**Ixodes ricinus A0A0K8RBF5 Prefoldin subunit 4**

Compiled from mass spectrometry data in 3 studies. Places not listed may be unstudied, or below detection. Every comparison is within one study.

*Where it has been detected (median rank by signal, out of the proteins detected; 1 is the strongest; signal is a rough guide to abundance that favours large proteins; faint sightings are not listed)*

- midgut	rank 560 of 820 (3 studies, 68 to 610)

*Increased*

- 4 days after detachment vs unfed [midgut of adult female Ixodes ricinus ticks]: 2.8x (n=3)
- 6 days after detachment vs unfed [midgut of adult female Ixodes ricinus ticks]: 3.1x (n=3)